Lrrd1 (Leucine-rich repeat and death domain-containing protein 1) in Mus musculus [Q8C0R9]

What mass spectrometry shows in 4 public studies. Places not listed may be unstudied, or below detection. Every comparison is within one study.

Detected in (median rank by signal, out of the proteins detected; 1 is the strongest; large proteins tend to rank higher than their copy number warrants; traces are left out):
• sperm; no. 1900 of 4600 (2 studies, 1400 to 2400)
• testis; no. 5900 of 8400 (1 study)

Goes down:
• testes of adult mice | Mov10l1 conditional knockout vs littermate control | 5.8-fold (n=5)